## Cavia porcellus Aldehyde dehydrogenase family 16 member A1 (ALDH16A1)

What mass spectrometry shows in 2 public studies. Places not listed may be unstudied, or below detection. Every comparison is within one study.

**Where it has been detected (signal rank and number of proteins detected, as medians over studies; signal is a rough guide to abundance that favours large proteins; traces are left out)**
choroid [#1500 of 6700 (1 study)]
sclera [#1500 of 6100 (1 study)]
cochlea [#710 of 1300 (1 study)]
retina [#2600 of 6600 (1 study)]